== SNRPB – Small nuclear ribonucleoprotein-associated protein in Equus caballus [A0A3Q2GZ39] ==

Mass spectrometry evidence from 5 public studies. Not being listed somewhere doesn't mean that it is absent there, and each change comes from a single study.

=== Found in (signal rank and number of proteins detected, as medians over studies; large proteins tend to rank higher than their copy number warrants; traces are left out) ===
- common digital extensor tendon  no. 750 of 3800 (1 study)
- deep digital flexor tendon  no. 770 of 3900 (1 study)
- superficial digital flexor tendon  no. 850 of 4600 (1 study)
- articular cartilage  no. 700 of 3000 (1 study)
- dental pulp  no. 400 of 880 (1 study)
- left atrium  no. 1300 of 3100 (1 study)
- right atrium  no. 1400 of 3000 (1 study)
- left ventricle  no. 1300 of 2700 (1 study)
- myofibroblasts  no. 2200 of 3200 (1 study)